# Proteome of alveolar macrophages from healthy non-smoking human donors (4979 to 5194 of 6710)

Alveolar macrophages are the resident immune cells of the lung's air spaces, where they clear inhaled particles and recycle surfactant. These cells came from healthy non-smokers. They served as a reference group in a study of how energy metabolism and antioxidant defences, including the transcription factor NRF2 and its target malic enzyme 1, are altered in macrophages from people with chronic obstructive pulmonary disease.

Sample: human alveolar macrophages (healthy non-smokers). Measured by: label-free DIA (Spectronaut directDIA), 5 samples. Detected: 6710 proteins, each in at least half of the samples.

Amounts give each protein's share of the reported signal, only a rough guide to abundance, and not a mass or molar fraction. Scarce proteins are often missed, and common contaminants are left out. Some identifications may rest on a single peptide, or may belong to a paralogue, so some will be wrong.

Rank,Gene,Description,Amount (ppm),Found in
4979,IRF2BPL,Probable E3 ubiquitin-protein ligase IRF2BPL,2.1,5/5
4980,PPP2CB,Serine/threonine-protein phosphatase 2A catalytic subunit beta isoform,2.1,5/5
4981,MLST8,Target of rapamycin complex subunit LST8,2.1,5/5
4982,MICALL1,MICAL-like protein 1,2.1,5/5
4983,NSMAF,Protein FAN,2.1,5/5
4984,LYRM2,LYR motif-containing protein 2,2.1,5/5
4985,ZFYVE1,Zinc finger FYVE domain-containing protein 1,2.1,5/5
4986,KCTD5,BTB/POZ domain-containing protein KCTD5,2.1,5/5
4987,COQ2,"4-hydroxybenzoate polyprenyltransferase, mitochondrial",2.1,5/5
4988,AFAP1,Actin filament-associated protein 1,2.1,5/5
4989,USP19,Ubiquitin carboxyl-terminal hydrolase 19,2.1,5/5
4990,TOMM34,Mitochondrial import receptor subunit TOM34,2.1,5/5
4991,URI1,Unconventional prefoldin RPB5 interactor 1,2.1,5/5
4992,BOLA3,BolA-like protein 3,2.1,5/5
4993,DNAH9,Dynein axonemal heavy chain 9,2.1,5/5
4994,TMEM176B,Transmembrane protein 176B,2.1,5/5
4995,NCOA7,Nuclear receptor coactivator 7,2.1,5/5
4996,TMEM168,Transmembrane protein 168,2.1,5/5
4997,PIGG,"GPI ethanolamine phosphate transferase 2, catalytic subunit",2.1,5/5
4998,FHL3,Four and a half LIM domains protein 3,2.1,5/5
4999,MRPL30,Large ribosomal subunit protein uL30m,2.1,5/5
5000,IGF2,Insulin-like growth factor 2,2.1,5/5
5001,TTC7B,Tetratricopeptide repeat protein 7B,2.1,5/5
5002,GATAD2B,Transcriptional repressor p66-beta,2.1,5/5
5003,IRAG2,"Inositol 1,4,5-triphosphate receptor associated 2",2.1,5/5
5004,RAMAC,RNA guanine-N7 methyltransferase activating subunit,2.1,5/5
5005,ZNF592,Zinc finger protein 592,2.1,5/5
5006,PRXL2B,Prostamide/prostaglandin F synthase,2.1,5/5
5007,NOMO1,BOS complex subunit NOMO1,2.1,5/5
5008,ITGA4,Integrin alpha-4,2.1,5/5
5009,PHLDA3,Pleckstrin homology-like domain family A member 3,2.1,5/5
5010,RNASEH2A,Ribonuclease H2 subunit A,2.1,5/5
5011,ZBTB7A,Zinc finger and BTB domain-containing protein 7A,2.1,5/5
5012,TBP,TATA-box-binding protein,2.1,5/5
5013,TPST2,Protein-tyrosine sulfotransferase 2,2.1,5/5
5014,CPEB4,Cytoplasmic polyadenylation element-binding protein 4,2.1,5/5
5015,DNAJB4,DnaJ homolog subfamily B member 4,2,5/5
5016,AMPD3,AMP deaminase 3,2,5/5
5017,ZFP91,E3 ubiquitin-protein ligase ZFP91,2,5/5
5018,MSI2,RNA-binding protein Musashi homolog 2,2,5/5
5019,HAT1,Histone acetyltransferase type B catalytic subunit,2,5/5
5020,OSCAR,Osteoclast-associated immunoglobulin-like receptor,2,5/5
5021,ARHGAP35,Rho GTPase-activating protein 35,2,5/5
5022,NSUN5,28S rRNA (cytosine-C(5))-methyltransferase,2,5/5
5023,IFNAR1,Interferon alpha/beta receptor 1,2,4/5
5024,PPP2R5E,Serine/threonine-protein phosphatase 2A 56 kDa regulatory subunit epsilon isoform,2,5/5
5025,BRAP,BRCA1-associated protein,2,5/5
5026,ALKBH7,"Alpha-ketoglutarate-dependent dioxygenase alkB homolog 7, mitochondrial",2,5/5
5027,TAGLN3,Transgelin-3,2,5/5
5028,TTC38,Tetratricopeptide repeat protein 38,2,5/5
5029,NAA25,"N-alpha-acetyltransferase 25, NatB auxiliary subunit",2,5/5
5030,AFTPH,Aftiphilin,2,5/5
5031,CTAGE1,cTAGE family member 2,2,5/5
5032,SAMSN1,SAM domain-containing protein SAMSN-1,2,5/5
5033,CLN3,Battenin,2,5/5
5034,UPF3B,Regulator of nonsense transcripts 3B,2,5/5
5035,CBR3,Carbonyl reductase [NADPH] 3,2,5/5
5036,MDN1,Midasin,2,5/5
5037,XPO5,Exportin-5,2,5/5
5038,CALCOCO1,Calcium-binding and coiled-coil domain-containing protein 1,2,5/5
5039,CARD16,Caspase recruitment domain-containing protein 16,2,5/5
5040,CANT1,Soluble calcium-activated nucleotidase 1,2,5/5
5041,AP4M1,AP-4 complex subunit mu-1,2,5/5
5042,PTP4A2,Protein tyrosine phosphatase type IVA 2,2,5/5
5043,ACYP1,Acylphosphatase-1,2,5/5
5044,ELOVL5,Very long chain fatty acid elongase 5,2,5/5
5045,UBE4B,Ubiquitin conjugation factor E4 B,2,5/5
5046,PYURF,"Protein preY, mitochondrial",2,5/5
5047,SZRD1,SUZ RNA-binding domain-containing,2,5/5
5048,EFHC1,EF-hand domain-containing protein 1,2,5/5
5049,NFKBIE,NF-kappa-B inhibitor epsilon,2,5/5
5050,ZNF622,Cytoplasmic 60S subunit biogenesis factor ZNF622,2,5/5
5051,MITF,Microphthalmia-associated transcription factor,2,5/5
5052,CYP2U1,Cytochrome P450 2U1,2,5/5
5053,TACSTD2,Tumor-associated calcium signal transducer 2,2,5/5
5054,RMND5A,E3 ubiquitin-protein transferase RMND5A,2,5/5
5055,SLC49A3,Solute carrier family 49 member A3,2,5/5
5056,THTPA,Thiamine-triphosphatase,2,5/5
5057,FRRS1,Ferric-chelate reductase 1,2,5/5
5058,SLC11A2,Natural resistance-associated macrophage protein 2,2,5/5
5059,FOCAD,Focadhesin,2,5/5
5060,C1GALT1C1,C1GALT1-specific chaperone 1,2,5/5
5061,NUDCD3,NudC domain-containing protein 3,2,5/5
5062,UXT,Protein UXT,2,5/5
5063,BACH1,Transcription regulator protein BACH1,2,5/5
5064,PLXNC1,Plexin-C1,1.9,5/5
5065,BAG1,BAG family molecular chaperone regulator 1,1.9,5/5
5066,PTCD1,"Pentatricopeptide repeat-containing protein 1, mitochondrial",1.9,5/5
5067,CNNM4,Metal transporter CNNM4,1.9,5/5
5068,CDC16,Cell division cycle protein 16 homolog,1.9,5/5
5069,P4HA2,Prolyl 4-hydroxylase subunit alpha-2,1.9,5/5
5070,SLC9A7,Sodium/hydrogen exchanger 7,1.9,5/5
5071,SPTA1,"Spectrin alpha chain, erythrocytic 1",1.9,5/5
5072,TMEM164,Transmembrane protein 164,1.9,5/5
5073,GNG12,Guanine nucleotide-binding protein G(I)/G(S)/G(O) subunit gamma-12,1.9,5/5
5074,IFI44L,Interferon-induced protein 44-like,1.9,3/5
5075,B3GALT6,"Beta-1,3-galactosyltransferase 6",1.9,5/5
5076,NFYC,Nuclear transcription factor Y subunit gamma,1.9,5/5
5077,ZNFX1,NFX1-type zinc finger-containing protein 1,1.9,5/5
5078,MALT1,Mucosa-associated lymphoid tissue lymphoma translocation protein 1,1.9,5/5
5079,BAG4,BAG family molecular chaperone regulator 4,1.9,5/5
5080,CES2,Cocaine esterase,1.9,5/5
5081,MPV17L2,Mpv17-like protein 2,1.9,5/5
5082,MAST3,Microtubule-associated serine/threonine-protein kinase 3,1.9,5/5
5083,LMF1,Lipase maturation factor 1,1.9,5/5
5084,IKZF1,DNA-binding protein Ikaros,1.9,5/5
5085,PSENEN,Gamma-secretase subunit PEN-2,1.9,5/5
5086,MTMR12,Myotubularin-related protein 12,1.9,5/5
5087,SIGLEC14,Sialic acid-binding Ig-like lectin 14,1.9,5/5
5088,FAM53C,Protein FAM53C,1.9,4/5
5089,MRS2,"Magnesium transporter MRS2 homolog, mitochondrial",1.9,5/5
5090,GXYLT1,Glucoside xylosyltransferase 1,1.9,5/5
5091,BCL2A1,Bcl-2-related protein A1,1.9,5/5
5092,KCTD10,BTB/POZ domain-containing adapter for CUL3-mediated RhoA degradation protein 3,1.9,5/5
5093,RNF130,E3 ubiquitin-protein ligase RNF130,1.9,5/5
5094,PILRA,Paired immunoglobulin-like type 2 receptor alpha,1.9,5/5
5095,SYTL1,Synaptotagmin-like protein 1,1.9,5/5
5096,CHURC1,Protein Churchill,1.9,5/5
5097,IVL,Involucrin,1.9,5/5
5098,GTF2H4,General transcription factor IIH subunit 4,1.9,5/5
5099,CYSTM1,Cysteine-rich and transmembrane domain-containing protein 1,1.9,5/5
5100,RETREG1,Reticulophagy regulator 1,1.8,5/5
5101,GEMIN6,Gem-associated protein 6,1.8,5/5
5102,CCNY,Cyclin-Y,1.8,5/5
5103,FITM2,Acyl-coenzyme A diphosphatase FITM2,1.8,5/5
5104,OTUD6A,OTU domain-containing protein 6A,1.8,5/5
5105,WDR74,WD repeat-containing protein 74,1.8,5/5
5106,PNO1,RNA-binding protein PNO1,1.8,5/5
5107,TMTC3,Protein O-mannosyl-transferase TMTC3,1.8,5/5
5108,APOBEC3G,DNA dC->dU-editing enzyme APOBEC-3G,1.8,5/5
5109,PRSS21,Testisin,1.8,5/5
5110,IGHV3-30/IGHV3-30-5,Immunoglobulin heavy variable 3-30,1.8,5/5
5111,SERF2,Small EDRK-rich factor 2,1.8,5/5
5112,ABHD2,Monoacylglycerol lipase ABHD2,1.8,5/5
5113,ABHD4,(Lyso)-N-acylphosphatidylethanolamine lipase,1.8,5/5
5114,ANAPC1,Anaphase-promoting complex subunit 1,1.8,5/5
5115,YTHDF1,YTH domain-containing family protein 1,1.8,5/5
5116,ARMC9,LisH domain-containing protein ARMC9,1.8,5/5
5117,S100P,Protein S100-P,1.8,5/5
5118,TMEM209,Transmembrane protein 209,1.8,5/5
5119,TMEM254,Transmembrane protein 254,1.8,5/5
5120,KRI1,Protein KRI1 homolog,1.8,5/5
5121,SCRN1,Secernin-1,1.8,5/5
5122,LILRB5,Leukocyte immunoglobulin-like receptor subfamily B member 5,1.8,4/5
5123,STK3,Serine/threonine-protein kinase 3,1.8,5/5
5124,MINDY1,Ubiquitin carboxyl-terminal hydrolase MINDY-1,1.8,5/5
5125,PSMG2,Proteasome assembly chaperone 2,1.8,5/5
5126,SNX15,Sorting nexin-15,1.8,5/5
5127,MSH3,DNA mismatch repair protein Msh3,1.8,5/5
5128,WDR48,WD repeat-containing protein 48,1.8,5/5
5129,ZSWIM8,Zinc finger SWIM domain-containing protein 8,1.8,5/5
5130,PACC1,Proton-activated chloride channel,1.8,5/5
5131,SERPINB5,Serpin B5,1.8,5/5
5132,C1R,Complement C1r subcomponent,1.8,4/5
5133,SMC5,Structural maintenance of chromosomes protein 5,1.8,5/5
5134,TUBA8,Tubulin alpha-8 chain,1.8,5/5
5135,STS,Steryl-sulfatase,1.8,5/5
5136,SORL1,Sortilin-related receptor,1.8,5/5
5137,PCF11,Pre-mRNA cleavage complex 2 protein Pcf11,1.7,5/5
5138,TEKT4,Tektin-4,1.7,4/5
5139,HPGDS,Hematopoietic prostaglandin D synthase,1.7,5/5
5140,HMGCS1,"Hydroxymethylglutaryl-CoA synthase, cytoplasmic",1.7,5/5
5141,KPNA2,Importin subunit alpha-1,1.7,5/5
5142,MRI1,Methylthioribose-1-phosphate isomerase,1.7,5/5
5143,PANK2,"Pantothenate kinase 2, mitochondrial",1.7,5/5
5144,ASRGL1,Isoaspartyl peptidase/L-asparaginase,1.7,5/5
5145,RAB3D,Ras-related protein Rab-3D,1.7,5/5
5146,FLI1,Friend leukemia integration 1 transcription factor,1.7,5/5
5147,DUSP11,RNA/RNP complex-1-interacting phosphatase,1.7,4/5
5148,SNX24,Sorting nexin-24,1.7,5/5
5149,BCL10,B-cell lymphoma/leukemia 10,1.7,5/5
5150,CD300A,CMRF35-like molecule 8,1.7,5/5
5151,TYK2,Non-receptor tyrosine-protein kinase TYK2,1.7,5/5
5152,COQ10B,"Coenzyme Q-binding protein COQ10 homolog B, mitochondrial",1.7,5/5
5153,FILIP1,Filamin-A-interacting protein 1,1.7,5/5
5154,NUDT4B/NUDT4,Diphosphoinositol polyphosphate phosphohydrolase NUDT4B,1.7,5/5
5155,RABAC1,Prenylated Rab acceptor protein 1,1.7,5/5
5156,NCDN,Neurochondrin,1.7,5/5
5157,RREB1,Ras-responsive element-binding protein 1,1.7,5/5
5158,FAF1,FAS-associated factor 1,1.7,5/5
5159,PPIL2,RING-type E3 ubiquitin-protein ligase PPIL2,1.7,5/5
5160,GPR180,Integral membrane protein GPR180,1.7,5/5
5161,DNPH1,5-hydroxymethyl-dUMP N-hydrolase,1.7,5/5
5162,GABPA,GA-binding protein alpha chain,1.7,5/5
5163,GPAT3,Glycerol-3-phosphate acyltransferase 3,1.7,5/5
5164,ZDHHC3,Palmitoyltransferase ZDHHC3,1.7,5/5
5165,POMGNT2,"Protein O-linked-mannose beta-1,4-N-acetylglucosaminyltransferase 2",1.7,5/5
5166,PIGQ,Phosphatidylinositol N-acetylglucosaminyltransferase subunit Q,1.7,5/5
5167,SIRT3,"NAD-dependent protein deacetylase sirtuin-3, mitochondrial",1.7,5/5
5168,EGLN1,Egl nine homolog 1,1.7,5/5
5169,UBAC1,Ubiquitin-associated domain-containing protein 1,1.7,5/5
5170,ZDHHC7,Palmitoyltransferase ZDHHC7,1.7,5/5
5171,SAP30BP,SAP30-binding protein,1.7,5/5
5172,PIP5K1A,Phosphatidylinositol 4-phosphate 5-kinase type-1 alpha,1.7,5/5
5173,HGFAC,Hepatocyte growth factor activator serine protease,1.7,4/5
5174,PLEKHF2,Pleckstrin homology domain-containing family F member 2,1.7,5/5
5175,DGKQ,Diacylglycerol kinase theta,1.7,5/5
5176,FUNDC1,FUN14 domain-containing protein 1,1.7,5/5
5177,NDE1,Nuclear distribution protein nudE homolog 1,1.7,5/5
5178,WRNIP1,ATPase WRNIP1,1.7,5/5
5179,THNSL1,Threonine synthase-like 1,1.7,5/5
5180,DDX52,Probable ATP-dependent RNA helicase DDX52,1.7,5/5
5181,SBF2,Myotubularin-related protein 13,1.7,5/5
5182,CFD,Complement factor D,1.7,5/5
5183,MFSD6,Major facilitator superfamily domain-containing protein 6,1.7,5/5
5184,FAM210B,"Protein FAM210B, mitochondrial",1.6,5/5
5185,SLC16A1,Monocarboxylate transporter 1,1.6,5/5
5186,RASSF4,Ras association domain-containing protein 4,1.6,5/5
5187,PLAU,Urokinase-type plasminogen activator,1.6,5/5
5188,GCLM,Glutamate--cysteine ligase regulatory subunit,1.6,5/5
5189,CENPV,Centromere protein V,1.6,5/5
5190,LSM1,U6 snRNA-associated Sm-like protein LSm1,1.6,5/5
5191,UBE2Q1,Ubiquitin-conjugating enzyme E2 Q1,1.6,5/5
5192,IGKV2D-24/IGKV2-24,Probable non-functional immunoglobulin kappa variable 2D-24,1.6,4/5
5193,MGAT4A,"Alpha-1,3-mannosyl-glycoprotein 4-beta-N-acetylglucosaminyltransferase A",1.6,5/5
5194,FCF1,rRNA-processing protein FCF1 homolog,1.6,5/5